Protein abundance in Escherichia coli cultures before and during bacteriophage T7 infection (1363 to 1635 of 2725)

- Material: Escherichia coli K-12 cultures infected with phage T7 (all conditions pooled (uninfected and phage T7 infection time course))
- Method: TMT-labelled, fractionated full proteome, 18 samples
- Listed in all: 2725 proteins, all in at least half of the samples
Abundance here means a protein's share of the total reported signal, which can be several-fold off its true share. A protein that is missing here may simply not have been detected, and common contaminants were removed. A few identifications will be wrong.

ung (Uracil-DNA glycosylase): 50 ppm; recG (ATP-dependent DNA helicase RecG): 50 ppm; yibQ (Uncharacterized protein YibQ): 49 ppm; aldB (Aldehyde dehydrogenase B): 49 ppm; thiL (Thiamine-monophosphate kinase): 49 ppm; cdh (CDP-diacylglycerol pyrophosphatase): 49 ppm; pdxH (Pyridoxine/pyridoxamine 5'-phosphate oxidase): 49 ppm; cnu (OriC-binding nucleoid-associated protein): 49 ppm; lapB (Lipopolysaccharide assembly protein B): 49 ppm; gpr (L-glyceraldehyde 3-phosphate reductase): 49 ppm.
cca (Multifunctional CCA protein): 49 ppm; yqaB (Fructose-1-phosphate phosphatase YqaB): 49 ppm; priA (Replication restart protein PriA): 49 ppm; sapF (Putrescine export system ATP-binding protein SapF): 48 ppm; ypfJ (Uncharacterized protein YpfJ): 48 ppm; livK (Leucine-specific-binding protein): 48 ppm; asmA (Protein AsmA): 48 ppm; rmuC (DNA recombination protein RmuC): 48 ppm; ulaR (HTH-type transcriptional regulator UlaR): 48 ppm; xerC (Tyrosine recombinase XerC): 48 ppm.
mlc (DNA-binding transcriptional repressor Mlc): 48 ppm; uxuR (Uxu operon transcriptional regulator): 48 ppm; amiB (N-acetylmuramoyl-L-alanine amidase AmiB): 48 ppm; mutL (DNA mismatch repair protein MutL): 48 ppm; yfcL (Uncharacterized protein YfcL): 48 ppm; pcm (Protein-L-isoaspartate O-methyltransferase): 48 ppm; oppB (Oligopeptide transport system permease protein OppB): 48 ppm; plaP (Low-affinity putrescine importer PlaP): 47 ppm; folB (Dihydroneopterin aldolase): 47 ppm; hchA (Protein/nucleic acid deglycase 1): 47 ppm.
nth (Endonuclease III): 47 ppm; lolB (Outer-membrane lipoprotein LolB): 47 ppm; ebgR (HTH-type transcriptional regulator EbgR): 47 ppm; insL1 (Putative transposase InsL for insertion sequence element IS186A): 47 ppm; argE (Acetylornithine deacetylase): 47 ppm; tusA (Sulfur carrier protein TusA): 47 ppm; syd (Protein Syd): 47 ppm; srlR (Glucitol operon repressor): 47 ppm; bcsZ (Endoglucanase): 46 ppm; ycbB (Probable L,D-transpeptidase YcbB): 46 ppm.
argH (Argininosuccinate lyase): 46 ppm; chbB (PTS system N,N'-diacetylchitobiose-specific EIIB component): 46 ppm; hexR (HTH-type transcriptional regulator HexR): 46 ppm; fepC (Ferric enterobactin transport ATP-binding protein FepC): 46 ppm; yigA (Uncharacterized protein YigA): 46 ppm; hisD (Histidinol dehydrogenase): 46 ppm; yaeQ (Uncharacterized protein YaeQ): 46 ppm; gcvA (Glycine cleavage system transcriptional activator): 46 ppm; pntB (NAD(P) transhydrogenase subunit beta): 46 ppm; surE (5'/3'-nucleotidase SurE): 46 ppm.
mgsA (Methylglyoxal synthase): 45 ppm; asnC (Regulatory protein AsnC): 45 ppm; gldA (Glycerol dehydrogenase): 45 ppm; yjdC (HTH-type transcriptional regulator YjdC): 45 ppm; mak (Fructokinase): 45 ppm; nanY (2,7-anhydro-N-acetylneuraminate hydratase): 45 ppm; 13 (Probable scaffold protein gp13): 45 ppm; dinG (ATP-dependent DNA helicase DinG): 45 ppm; bioH (Pimeloyl-[acyl-carrier protein] methyl ester esterase): 45 ppm; fucU (L-fucose mutarotase): 45 ppm.
dusC (tRNA-dihydrouridine(16) synthase): 45 ppm; bioF (8-amino-7-oxononanoate synthase): 45 ppm; recD (RecBCD enzyme subunit RecD): 44 ppm; ispD (2-C-methyl-D-erythritol 4-phosphate cytidylyltransferase): 44 ppm; ykgF (Uncharacterized electron transport protein YkgF): 44 ppm; eptC (Phosphoethanolamine transferase EptC): 44 ppm; ubiT (Ubiquinone biosynthesis accessory factor UbiT): 44 ppm; ybjI (5-amino-6-(5-phospho-D-ribitylamino)uracil phosphatase YbjI): 44 ppm; rluE (Ribosomal large subunit pseudouridine synthase E): 44 ppm; ugpB (sn-glycerol-3-phosphate-binding periplasmic protein UgpB): 44 ppm.
potB (Spermidine/putrescine transport system permease protein PotB): 44 ppm; qorA (Quinone oxidoreductase 1): 44 ppm; fucO (Lactaldehyde reductase): 44 ppm; ispU (Ditrans,polycis-undecaprenyl-diphosphate synthase ((2E,6E)-farnesyl-diphosphate specific)): 44 ppm; truC (tRNA pseudouridine synthase C): 44 ppm; hdeA (Acid stress chaperone HdeA): 43 ppm; yiaJ (DNA-binding transcriptional repressor YiaJ): 43 ppm; ppsR (Phosphoenolpyruvate synthase regulatory protein): 43 ppm; zur (Zinc uptake regulation protein): 43 ppm; zapA (Cell division protein ZapA): 43 ppm.
0.6A (Protein 0.6B): 43 ppm; yiaD (Probable lipoprotein YiaD): 43 ppm; frmR (Transcriptional repressor FrmR): 43 ppm; intF (Prophage integrase IntF): 43 ppm; ytfJ (Uncharacterized protein YtfJ): 43 ppm; fadI (3-ketoacyl-CoA thiolase FadI): 43 ppm; htrL (Protein HtrL): 43 ppm; garR (2-hydroxy-3-oxopropionate reductase): 42 ppm; hisA (1-(5-phosphoribosyl)-5-[(5-phosphoribosylamino)methylideneamino] imidazole-4-carboxamide isomerase): 42 ppm; cysM (Cysteine synthase B): 42 ppm.
waaB (Lipopolysaccharide 1,6-galactosyltransferase): 42 ppm; rnk (Regulator of nucleoside diphosphate kinase): 42 ppm; btsT (Pyruvate/proton symporter BtsT): 42 ppm; nudC (NAD-capped RNA hydrolase NudC): 42 ppm; ygjP (UTP pyrophosphatase): 42 ppm; cmoM (tRNA 5-carboxymethoxyuridine methyltransferase): 42 ppm; yhfA (Protein YhfA): 42 ppm; artJ (ABC transporter arginine-binding protein 1): 42 ppm; ampH (D-alanyl-D-alanine-carboxypeptidase/endopeptidase AmpH): 42 ppm; metE (5-methyltetrahydropteroyltriglutamate--homocysteine methyltransferase): 42 ppm.
purT (Formate-dependent phosphoribosylglycinamide formyltransferase): 41 ppm; rsxG (Ion-translocating oxidoreductase complex subunit G): 41 ppm; cutC (PF03932 family protein CutC): 41 ppm; cobB (NAD-dependent protein deacylase): 41 ppm; chiA (Probable bifunctional chitinase/lysozyme): 41 ppm; loiP (Metalloprotease LoiP): 41 ppm; envZ (Sensor histidine kinase EnvZ): 41 ppm; ldcA (Murein tetrapeptide carboxypeptidase): 40 ppm; eptB (Kdo(2)-lipid A phosphoethanolamine 7''-transferase): 40 ppm; galR (HTH-type transcriptional regulator GalR): 40 ppm.
rof (Protein rof): 40 ppm; marC (UPF0056 inner membrane protein MarC): 40 ppm; amiC (N-acetylmuramoyl-L-alanine amidase AmiC): 40 ppm; rpiR (HTH-type transcriptional regulator RpiR): 40 ppm; patZ (Peptidyl-lysine N-acetyltransferase PatZ): 40 ppm; yqfB (N(4)-acetylcytidine amidohydrolase): 40 ppm; ygfB (UPF0149 protein YgfB): 40 ppm; bepA (Beta-barrel assembly-enhancing protease): 40 ppm; ypdB (Transcriptional regulatory protein YpdB): 40 ppm; nudK (GDP-mannose pyrophosphatase): 40 ppm.
qseB (Transcriptional regulatory protein QseB): 40 ppm; ydbH (Probable phospholipid transport protein YdbH): 40 ppm; glnG (DNA-binding transcriptional regulator NtrC): 39 ppm; pabB (Aminodeoxychorismate synthase component 1): 39 ppm; dnaC (Replicative helicase loader DnaC): 39 ppm; mngR (Mannosyl-D-glycerate transport/metabolism system repressor MngR): 39 ppm; cysI (Sulfite reductase [NADPH] hemoprotein beta-component): 39 ppm; ydcH (Uncharacterized protein YdcH): 39 ppm; qorB (Quinone oxidoreductase 2): 39 ppm; yaiI (UPF0178 protein YaiI): 39 ppm.
livJ (Leu/Ile/Val-binding protein): 39 ppm; gppA (Guanosine-5'-triphosphate,3'-diphosphate pyrophosphatase): 39 ppm; rnt (Ribonuclease T): 39 ppm; yajL (Protein/nucleic acid deglycase 3): 39 ppm; cpdA (3',5'-cyclic adenosine monophosphate phosphodiesterase CpdA): 39 ppm; yceF (7-methyl-GTP pyrophosphatase): 39 ppm; yedI (Inner membrane protein YedI): 38 ppm; plsX (Phosphate acyltransferase): 38 ppm; lptC (Lipopolysaccharide export system protein LptC): 38 ppm; rseA (Anti-sigma-E factor RseA): 38 ppm.
ypeA (Acetyltransferase YpeA): 38 ppm; yeiQ (Uncharacterized oxidoreductase YeiQ): 38 ppm; rlpA (Endolytic peptidoglycan transglycosylase RlpA): 38 ppm; pncC (Nicotinamide-nucleotide amidohydrolase PncC): 38 ppm; ycjF (UPF0283 membrane protein YcjF): 38 ppm; csqR (HTH-type transcriptional repressor CsqR): 38 ppm; moaA (GTP 3',8-cyclase): 38 ppm; ftsP (Cell division protein FtsP): 38 ppm; recR (Recombination protein RecR): 38 ppm; hslR (Heat shock protein 15): 38 ppm.
P03794 (Protein 1.8): 38 ppm; mscS (Small-conductance mechanosensitive channel): 38 ppm; dmsD (Tat proofreading chaperone DmsD): 37 ppm; holE (DNA polymerase III subunit theta): 37 ppm; paeA (Polyamine export protein): 37 ppm; yqgF (Putative pre-16S rRNA nuclease): 37 ppm; ubiH (2-octaprenyl-6-methoxyphenol hydroxylase): 37 ppm; tesA (Thioesterase 1/protease 1/lysophospholipase L1): 37 ppm; lipB (Octanoyltransferase): 37 ppm; pxpC (5-oxoprolinase subunit C): 37 ppm.
otsA (Trehalose-6-phosphate synthase): 37 ppm; eutC (Ethanolamine ammonia-lyase small subunit): 37 ppm; panE (2-dehydropantoate 2-reductase): 37 ppm; iraP (Anti-adapter protein IraP): 37 ppm; yghU (Disulfide-bond oxidoreductase YghU): 37 ppm; sapD (Putrescine export system ATP-binding protein SapD): 37 ppm; ubiC (Chorismate pyruvate-lyase): 37 ppm; sad (Succinate semialdehyde dehydrogenase [NAD(P)+] Sad): 37 ppm; srkA (Stress response kinase A): 37 ppm; hisC (Histidinol-phosphate aminotransferase): 36 ppm.
7.3 (Protein 7.3): 36 ppm; nfi (Endonuclease V): 36 ppm; yicH (AsmA family protein YicH): 36 ppm; ascG (HTH-type transcriptional regulator AscG): 36 ppm; mdoB (Phosphoglycerol transferase I): 36 ppm; acrR (HTH-type transcriptional regulator AcrR): 36 ppm; sufS (Cysteine desulfurase): 36 ppm; rimI ([Ribosomal protein bS18]-alanine N-acetyltransferase): 36 ppm; dnaQ (DNA polymerase III subunit epsilon): 36 ppm; yrfF (Putative membrane protein IgaA homolog): 36 ppm.
ubiJ (Ubiquinone biosynthesis accessory factor UbiJ): 36 ppm; sdiA (Regulatory protein SdiA): 35 ppm; nanQ (N-acetylneuraminate anomerase NanQ): 35 ppm; trxC (Thioredoxin 2): 35 ppm; frlR (Probable fructoselysine utilization operon transcriptional repressor): 35 ppm; yjbR (Uncharacterized protein YjbR): 35 ppm; smrA (Probable DNA endonuclease SmrA): 35 ppm; hemH (Ferrochelatase): 35 ppm; yfaZ (Outer membrane protein YfaZ): 35 ppm; trmH (tRNA (guanosine(18)-2'-O)-methyltransferase): 34 ppm.
hdeB (Acid stress chaperone HdeB): 34 ppm; ftsQ (Cell division protein FtsQ): 34 ppm; rpoS (RNA polymerase sigma factor RpoS): 34 ppm; nlpI (Lipoprotein NlpI): 34 ppm; dgt (Deoxyguanosinetriphosphate triphosphohydrolase): 34 ppm; ftsL (Cell division protein FtsL): 34 ppm; zipA (Cell division protein ZipA): 34 ppm; fucR (L-fucose operon activator): 34 ppm; tonB (Protein TonB): 34 ppm; nupC (Nucleoside permease NupC): 34 ppm.
spy (Periplasmic chaperone Spy): 34 ppm; ispE (4-diphosphocytidyl-2-C-methyl-D-erythritol kinase): 33 ppm; ytjB (Probable inner membrane protein Smp): 33 ppm; yihM (Uncharacterized protein YihM): 33 ppm; holA (DNA polymerase III subunit delta): 33 ppm; secY (Protein translocase subunit SecY): 33 ppm; yjjG (Pyrimidine 5'-nucleotidase YjjG): 33 ppm; hemF (Oxygen-dependent coproporphyrinogen-III oxidase): 33 ppm; ybjS (Uncharacterized protein YbjS): 33 ppm; yqcC (Uncharacterized protein YqcC): 33 ppm.
cysP (Thiosulfate-binding protein): 32 ppm; ygaM (Uncharacterized protein YgaM): 32 ppm; ygbI (Uncharacterized HTH-type transcriptional regulator YgbI): 32 ppm; hisH (Imidazole glycerol phosphate synthase subunit HisH): 32 ppm; wbbL (Rhamnosyltransferase WbbL): 32 ppm; yegU (Uncharacterized protein YegU): 32 ppm; ybgC (Acyl-CoA thioester hydrolase YbgC): 32 ppm; yjgM (Uncharacterized N-acetyltransferase YjgM): 32 ppm; uidR (HTH-type transcriptional regulator UidR): 32 ppm; trpR (Trp operon repressor): 32 ppm.
maa (Maltose O-acetyltransferase): 32 ppm; leuB (3-isopropylmalate dehydrogenase): 32 ppm; mlaA (Intermembrane phospholipid transport system lipoprotein MlaA): 32 ppm; yhhW (Quercetin 2,3-dioxygenase): 32 ppm; fetA (Probable iron export ATP-binding protein FetA): 32 ppm; mug (G/U mismatch-specific DNA glycosylase): 32 ppm; dsbD (Thiol:disulfide interchange protein DsbD): 32 ppm; narX (Nitrate/nitrite sensor protein NarX): 32 ppm; deoR (Deoxyribose operon repressor): 31 ppm; metC (Cystathionine beta-lyase MetC): 31 ppm.
htpX (Protease HtpX): 31 ppm; fadE (Acyl-coenzyme A dehydrogenase): 31 ppm; yciI (Protein YciI): 31 ppm; mepK (Peptidoglycan L,D-endopeptidase MepK): 31 ppm; dgcJ (Probable diguanylate cyclase DgcJ): 31 ppm; ygaP (Thiosulfate sulfurtransferase YgaP): 31 ppm; insC1 (Transposase InsC for insertion element IS2A): 31 ppm; fadA (3-ketoacyl-CoA thiolase FadA): 31 ppm; ccmH (Cytochrome c-type biogenesis protein CcmH): 31 ppm; matP (Macrodomain Ter protein): 31 ppm.
nei (Endonuclease 8): 31 ppm; pyrI (Aspartate carbamoyltransferase regulatory chain): 31 ppm; sdhE (FAD assembly factor SdhE): 30 ppm; ravA (Regulatory ATPase RavA): 30 ppm; rpoH (RNA polymerase sigma factor RpoH): 30 ppm; yibA (Protein YibA): 30 ppm; ybaQ (Uncharacterized HTH-type transcriptional regulator YbaQ): 30 ppm; yhfZ (Uncharacterized protein YhfZ): 30 ppm; tdcF (Putative reactive intermediate deaminase TdcF): 30 ppm; slyB (Outer membrane lipoprotein SlyB): 30 ppm.
yohF (Uncharacterized oxidoreductase YohF): 30 ppm; yagH (Putative beta-xylosidase): 30 ppm; acpS (Holo-[acyl-carrier-protein] synthase): 30 ppm; lpoB (Penicillin-binding protein activator LpoB): 30 ppm; qmcA (Protein QmcA): 30 ppm; fimB (Type 1 fimbriae regulatory protein FimB): 30 ppm; yahJ (Uncharacterized protein YahJ): 30 ppm; mhpF (Acetaldehyde dehydrogenase): 30 ppm; malY (Protein MalY): 29 ppm; clcA (H(+)/Cl(-) exchange transporter ClcA): 29 ppm.
nanC (N-acetylneuraminic acid outer membrane channel protein NanC): 29 ppm; dinJ (Antitoxin DinJ): 29 ppm; yjjI (Uncharacterized protein YjjI): 29 ppm; yhbS (Uncharacterized N-acetyltransferase YhbS): 29 ppm; nudJ (Phosphatase NudJ): 29 ppm; dctA (Aerobic C4-dicarboxylate transport protein): 29 ppm; betA (Oxygen-dependent choline dehydrogenase): 29 ppm; ychN (Protein YchN): 29 ppm; yffB (Protein YffB): 29 ppm; recF (DNA replication and repair protein RecF): 29 ppm.
ruvB (Holliday junction branch migration complex subunit RuvB): 29 ppm; tdcD (Propionate kinase): 29 ppm; yciH (Uncharacterized protein YciH): 29 ppm.